== Mitochondrial antiviral signaling protein (MAVS), Chlorocebus sabaeus [A0A0D9RKI7] ==

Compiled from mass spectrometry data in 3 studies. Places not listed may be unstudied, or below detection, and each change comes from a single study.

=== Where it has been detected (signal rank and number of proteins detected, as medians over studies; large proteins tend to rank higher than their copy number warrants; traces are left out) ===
• COS-7 cells [no. 2300 of 7900 (1 study)]
• Vero E6 cells (Chlorocebus sabaeus with Severe acute respiratory syndrome coronavirus 2) [no. 3000 of 5300 (2 studies, 1800 to 4300)]
• Vero E6 cells [no. 4200 of 6100 (1 study)]